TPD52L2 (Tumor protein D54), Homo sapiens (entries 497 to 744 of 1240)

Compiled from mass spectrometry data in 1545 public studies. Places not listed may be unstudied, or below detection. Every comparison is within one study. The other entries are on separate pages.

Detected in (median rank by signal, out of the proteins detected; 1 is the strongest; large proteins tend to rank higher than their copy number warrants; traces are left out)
RD cells (Homo sapiens with Enterovirus A71) — #700 of 2600 (1 study)
jejunal enteroids — #1100 of 6700 (1 study)
perirhinal cortex — #960 of 4900 (1 study)
Kasumi-1 cells — #920 of 4500 (3 studies, 720 to 1900)
Burkitt lymphoma tumor — #960 of 4900 (1 study)
adipocytes — #840 of 3700 (2 studies, 300 to 1400)
HFFF-TERT fibroblasts (Homo sapiens with human cytomegalovirus) — #1000 of 5800 (1 study)
MFM223 and MDA-MB-231 cells — #1100 of 6900 (1 study)
iPSC-derived midbrain progenitor cells — #1100 of 6700 (1 study)
soleus muscle — #940 of 4700 (2 studies, 570 to 1300)
tumor-associated macrophages — #940 of 4700 (2 studies, 790 to 1100)
skin mast cells — #750 of 2900 (1 study)
GSC456 glioblastoma stem cells — #1200 of 7000 (1 study)
WM-266-4 cells — #690 of 2500 (1 study)
SH-SY5Y cells — #1200 of 7100 (16 studies, middle half 820 to 1500)
EOL-1 cells — #1100 of 5900 (1 study)
intestinal epithelial cell monolayers — #1000 of 5500 (1 study)
anus — #710 of 2600 (1 study)
colon — #920 of 4300 (9 studies, middle half 760 to 1100)
pericytes — #1100 of 6500 (1 study)
LNCaP cells — #990 of 5000 (8 studies, middle half 850 to 1200)
bone marrow reticulocytes — #590 of 1700 (1 study)
high-grade glioma — #830 of 3500 (2 studies, 820 to 840)
ACHN cells — #830 of 3400 (1 study)
fibroblasts (Homo sapiens with Murine respirovirus) — #1200 of 7300 (1 study)
intestinal organoid monolayers (Homo sapiens with microbial community) — #1100 of 6300 (1 study)
LNCaP AI cells — #1200 of 6700 (1 study)
KBM-7 cells — #1200 of 7500 (1 study)
HAP1 cells — #1200 of 7100 (11 studies, middle half 740 to 1300)
pancreatic β-like cell spheroids — #690 of 2400 (1 study)
VCaP cells — #1100 of 6300 (2 studies, 700 to 1600)
MAST109 cells — #1300 of 8700 (1 study)
epidermis — #650 of 2100 (4 studies, 580 to 870)
KG-1a cells — #1100 of 6000 (1 study)
RPTEC/TERT1 cells — #830 of 3300 (2 studies, 680 to 980)
oral squamous cell carcinoma tissue — #590 of 1700 (1 study)
intermediate monocytes — #920 of 4100 (1 study)
cerebral organoids — #1100 of 5400 (9 studies, middle half 740 to 1700)
muscle-tendon tissue — #790 of 3000 (1 study)
SK-MEL-239 cells — #990 of 4700 (1 study)
vagina (microbial community with Homo sapiens) — #330 of 520 (1 study)
induced hepatocytes — #1100 of 5900 (1 study)
entorhinal cortex — #1000 of 4800 (1 study)
NCI-H929 cells — #1300 of 8500 (1 study)
SCC-25 cells — #830 of 3300 (1 study)
premotor cortex — #890 of 3700 (1 study)
Ewing sarcoma xenograft tumors (Homo sapiens with Mus musculus) — #1100 of 5600 (1 study)
induced pluripotent stem cells — #1200 of 7000 (20 studies, middle half 880 to 1600)
epidermal keratinocytes — #800 of 2900 (3 studies, 80 to 1700)
amnion — #680 of 2100 (1 study)
SUIT-2 cells — #700 of 2300 (2 studies, 610 to 800)
Hep3B2.1-7 cells — #1200 of 6600 (1 study)
naive B cells — #840 of 3300 (2 studies, 830 to 860)
BJ fibroblasts — #740 of 2500 (1 study)
OCI-AML5 cells — #1100 of 5900 (1 study)
LUHMES cells — #1000 of 4700 (2 studies, 710 to 1300)
NCI-H1975 cells — #1100 of 5500 (2 studies, 430 to 1800)
bone marrow — #920 of 3800 (2 studies, 920 to 930)
Hs68 cells — #510 of 1200 (1 study)
iPSC-derived cardiac cells — #1200 of 6800 (1 study)
drain fluid — #580 of 1500 (1 study)
mammary gland — #460 of 950 (1 study)
pluripotent stem cell-derived neurons — #960 of 4100 (1 study)
pancreatic tumor stroma — #660 of 1900 (1 study)
Ramos cells — #1000 of 4500 (5 studies, 770 to 1100)
cortex-derived Silk-Ovarioids — #360 of 580 (1 study)
MDA-MB-231-LM2 cells — #1100 of 5600 (1 study)
amniotic fluid cells — #720 of 2200 (2 studies, 600 to 840)
monocyte-derived mature dendritic cells (Homo sapiens with Human alphaherpesvirus 1) — #950 of 3900 (1 study)
substantia nigra — #890 of 3400 (2 studies, 870 to 920)
C-33 A cells — #560 of 1400 (1 study)
monocyte-derived mature dendritic cells — #950 of 3900 (1 study)
Huh7 cells (Homo sapiens with Severe acute respiratory syndrome coronavirus 2) — #1200 of 5900 (2 studies, 570 to 1800)
HEK293T cells (Homo sapiens with Severe acute respiratory syndrome coronavirus 2) — #1100 of 5200 (1 study)
iris — #810 of 2800 (1 study)
breast — #790 of 2600 (5 studies, 660 to 1200)
heart left ventricle — #860 of 3100 (5 studies, 680 to 1200)
ovarian clear cell carcinoma cells — #1200 of 6100 (1 study)
SD-1 cells — #1200 of 5700 (1 study)
bronchoalveolar lavage fluid — #680 of 1900 (4 studies, 230 to 1200)
stratum corneum — #920 of 3500 (1 study)
oral squamous cell carcinoma — #1000 of 4600 (1 study)
pancreatic tumor epithelium — #880 of 3200 (1 study)
fibroblastic foci — #700 of 2000 (2 studies, 660 to 740)
jejunal mucosa — #1300 of 6400 (1 study)
kidney tubulointerstitium — #1300 of 6800 (1 study)
proximal tubular epithelial cells — #1200 of 6400 (1 study)
pancreas — #940 of 3600 (6 studies, 510 to 1400)
endothelial cells — #1000 of 4300 (1 study)
endometrium — #990 of 4000 (1 study)
choroid plexus organoids — #1200 of 6300 (1 study)
surgical drain fluid — #650 of 1700 (1 study)
HepaRG cells — #740 of 2200 (3 studies, 700 to 1400)
22Rv1 cells — #1100 of 5100 (9 studies, middle half 870 to 1200)
BE(2)-C cells — #1200 of 5400 (2 studies, 1100 to 1200)
LM2 cells — #1400 of 7400 (1 study)
SK-N-BE(2) cells (Homo sapiens with Human alphaherpesvirus 3) — #1200 of 5600 (1 study)
HFFF-TERT fibroblasts (Homo sapiens with Human betaherpesvirus 5) — #1300 of 7000 (2 studies, 880 to 1800)
coronary artery — #470 of 880 (1 study)
CD34+ bone marrow cells — #1000 of 4100 (1 study)
293T cells (Homo sapiens with Severe acute respiratory syndrome coronavirus 2) — #1400 of 7600 (1 study)
brain organoids (Homo sapiens with Oropouche virus) — #1200 of 5200 (1 study)
endometrial organoids — #520 of 1100 (1 study)
AMO-1 cells — #1000 of 3900 (2 studies, 350 to 1700)
kidney cortex — #1100 of 4600 (2 studies, 1000 to 1200)
colon goblet cells — #1300 of 6800 (1 study)
medulloblastoma — #1400 of 7700 (2 studies, 1200 to 1600)
293T cells — #1200 of 5400 (2 studies, 960 to 1400)
B-ALL cells — #690 of 1800 (1 study)
induced regulatory T cells — #950 of 3500 (1 study)
macrophages — #970 of 3600 (2 studies, 520 to 1400)
monocyte-derived mature dendritic cells (Homo sapiens with Human alphaherpesvirus 2) — #1000 of 3900 (1 study)
tonsil — #970 of 3600 (2 studies, 700 to 1200)
mature monocyte-derived dendritic cells — #1000 of 3800 (1 study)
kidney — #880 of 3000 (7 studies, 710 to 1800)
H9 embryonic stem cells — #1100 of 4600 (1 study)
U2OS cells — #1200 of 5000 (19 studies, middle half 900 to 1800)
thoracic aorta — #1400 of 6800 (1 study)
gingiva — #620 of 1400 (1 study)
ileum — #980 of 3500 (1 study)
LS174T cells — #1100 of 4700 (2 studies, 960 to 1300)
Huh7 cells (Homo sapiens with Zika virus) — #710 of 1800 (1 study)
mature monocyte-derived dendritic cells (Homo sapiens with human herpesvirus 2) — #1000 of 3800 (1 study)
medulla-derived Silk-Ovarioids — #400 of 580 (1 study)
Ishikawa cells — #1200 of 5400 (2 studies, 1100 to 1300)
MO3.13 cells — #720 of 1800 (4 studies, 490 to 1000)
mature monocyte-derived dendritic cells (Homo sapiens with human herpesvirus 1) — #1000 of 3800 (1 study)
stem cell-derived cerebral organoids — #1300 of 5600 (1 study)
lung — #930 of 3100 (11 studies, middle half 580 to 1000)
pelvis — #1200 of 5400 (1 study)
A549-hACE2 cells (Homo sapiens with Severe acute respiratory syndrome coronavirus 2) — #1400 of 6700 (1 study)
lung adenocarcinoma cells — #1400 of 7100 (2 studies, 950 to 1900)
peripheral blood AML blasts — #1300 of 5500 (1 study)
differentiated neurons — #960 of 3200 (1 study)
BxPC-3 cells — #980 of 3300 (3 studies, 430 to 1000)
3D intestinal model (Homo sapiens with Entamoeba histolytica) — #600 of 1200 (1 study)
iPS cells — #1100 of 3800 (4 studies, 990 to 1100)
right atrial appendage — #1100 of 3900 (1 study)
prefrontal cortex — #1200 of 5100 (2 studies, 840 to 1600)
iPSC-derived cardiomyocyte differentiation culture — #1100 of 4400 (1 study)
A549-hACE2 cells — #1400 of 6700 (1 study)
cardiac microtissue — #1000 of 3300 (1 study)
JJN-3 cells — #1600 of 8400 (1 study)
hippocampus — #1100 of 4100 (4 studies, 1000 to 1200)
U937 cells — #1300 of 5400 (6 studies, 640 to 2100)
pancreatic duct-like organoids — #1300 of 5200 (2 studies, 1000 to 1500)
CD3+ T cells — #970 of 3100 (1 study)
CD4+ T cells — #1500 of 7700 (3 studies, 910 to 3000)
CA1 region of hippocampus — #1300 of 5300 (1 study)
nasal mucosa — #1100 of 4000 (1 study)
HD-MB03 cells — #1200 of 4300 (2 studies, 910 to 1400)
medulloblastoma tumor — #1600 of 8300 (1 study)
Expi293F cells — #1000 of 3400 (1 study)
T cells — #1100 of 3700 (7 studies, 850 to 2200)
colon mucosa — #1100 of 3700 (4 studies, 940 to 1100)
H4 cells — #1300 of 5100 (1 study)
brainstem organoids — #980 of 3000 (1 study)
OV81.2 cells — #1500 of 7200 (1 study)
patient-derived tumoroids — #1500 of 6600 (1 study)
stem cell-derived cardiomyocyte aggregates — #1100 of 4000 (1 study)
peripheral blood leukemia cells — #1400 of 5600 (3 studies, 1300 to 1500)
iPSC-derived neurons — #1500 of 6800 (6 studies, 940 to 2100)
dorsolateral prefrontal cortex — #960 of 2800 (1 study)
myocardium — #960 of 2800 (1 study)
umbilical cord blood — #850 of 2200 (1 study)
placenta — #820 of 2100 (2 studies, 780 to 870)
H1944 cells — #940 of 2700 (1 study)
pheochromocytoma cells — #1100 of 3600 (1 study)
regulatory T cells — #1000 of 3100 (1 study)
mammary epithelial and breast cancer cell lines — #1200 of 4300 (1 study)
mural thrombus — #760 of 1700 (1 study)
CD4+CCR6+ T cells — #1300 of 5000 (1 study)
KCNR cells — #1700 of 8700 (1 study)
lymph node — #820 of 2000 (1 study)
chorionic villi — #710 of 1500 (1 study)
IMR-32 cells — #1000 of 3200 (1 study)
Huh7 cells (Homo sapiens with MERS coronavirus) — #1500 of 6900 (1 study)
duodenum — #670 of 1300 (2 studies, 650 to 700)
conventional CD4+ T cells — #1000 of 3000 (1 study)
T2 cells — #1300 of 4700 (1 study)
myospheres — #920 of 2500 (1 study)
HLE-B3 cells — #1300 of 4600 (1 study)
peripheral blood leukocytes — #1200 of 4100 (1 study)
cervical squamous cell carcinoma cells — #1500 of 6300 (1 study)
dermis — #890 of 2300 (3 studies, 520 to 1300)
appendix — #840 of 2000 (1 study)
cerebral cortex — #1400 of 5500 (5 studies, 1200 to 1900)
thymus — #1000 of 3100 (1 study)
NCI-H660 cells — #1800 of 9500 (1 study)
thyroid — #830 of 1900 (3 studies, 780 to 1200)
urinary bladder — #1300 of 4600 (1 study)
UMRC-2 cells — #940 of 2400 (1 study)
jejunal enterocytes — #1500 of 6200 (1 study)
prostate tumor xenograft — #740 of 1500 (1 study)
SEM cells — #1700 of 8100 (1 study)
ileal surface epithelium — #620 of 1100 (1 study)
prostate — #970 of 2500 (3 studies, 820 to 1400)
urothelial cells — #1700 of 7500 (1 study)
temporal lobe — #1200 of 3800 (1 study)
mature scar — #730 of 1400 (1 study)
brain — #1300 of 4700 (5 studies, 640 to 2000)
teratoma — #1100 of 3400 (1 study)
skeletal muscle fibers — #910 of 2200 (7 studies, 260 to 2200)
CD8+ T cells — #960 of 2400 (4 studies, 680 to 1400)
OMM2.5 cells — #1100 of 3400 (1 study)
MEL202 R625G-DEG cells — #1800 of 7900 (1 study)
skin tumor — #1600 of 6500 (1 study)
placenta barrier model — #1700 of 7000 (1 study)
HEL92.1.7 cells — #1500 of 5800 (1 study)
cancer cell lines — #1700 of 6900 (2 studies, 870 to 2400)
Huh7 cells (Homo sapiens with Dengue virus) — #850 of 1800 (1 study)
urothelial cells (Homo sapiens with BK polyomavirus) — #1700 of 7500 (1 study)
iPSC-derived astrocytes — #1600 of 6800 (4 studies, 770 to 1800)
lymphoblastoid cells — #1200 of 3600 (2 studies, 880 to 1500)
H1792 cells — #1100 of 2900 (1 study)
induced neurons — #1500 of 5900 (5 studies, 210 to 2500)
CCRF-CEM cells — #1200 of 3600 (1 study)
A549 cells (Homo sapiens with Human adenovirus C serotype 5) — #1500 of 5600 (1 study)
TEX cells — #1600 of 6800 (1 study)
tear fluid and conjunctival cells — #660 of 1100 (1 study)
Purkinje cells — #1200 of 3400 (1 study)
outer annulus fibrosus — #790 of 1500 (1 study)
KM12 cells — #1500 of 5500 (2 studies, 920 to 2100)
medulla oblongata — #1100 of 2900 (1 study)
monocytes (Homo sapiens with Zika virus) — #1100 of 2800 (1 study)
interventricular septum — #1500 of 5400 (1 study)
bone marrow plasma cells — #1400 of 4900 (2 studies, 1000 to 1800)
oocytes — #900 of 1900 (1 study)
activated CD4+ T cells — #1200 of 3400 (1 study)
sonicate fluid — #1100 of 2700 (1 study)
trigeminal ganglion — #990 of 2300 (1 study)
cardiac organoids — #1500 of 5200 (2 studies, 1100 to 1900)
cortical organoids — #1400 of 4800 (5 studies, 760 to 2300)
C1R cells — #990 of 2200 (1 study)
Huh7 cells (Homo sapiens with Poliovirus) — #880 of 1800 (1 study)
maternal-fetal contact region — #730 of 1200 (1 study)
parietal cortex — #1300 of 3700 (1 study)
T-ALL cells — #1400 of 4800 (2 studies, 1300 to 1600)
blood — #640 of 950 (1 study)
reticulocytes — #720 of 1200 (1 study)
iPSC-derived neuronal cells — #1800 of 7600 (1 study)
iPSC-derived neural cells — #1900 of 8300 (1 study)
temporal cortex — #1500 of 4800 (2 studies, 1400 to 1500)
92-1 cells — #1100 of 2900 (1 study)
exocrine pancreas parenchyma — #1000 of 2500 (1 study)
frontal cortex — #1300 of 3700 (5 studies, 790 to 1900)
honeycomb cyst airway — #1300 of 3500 (1 study)
organotypic epidermis — #1700 of 6700 (1 study)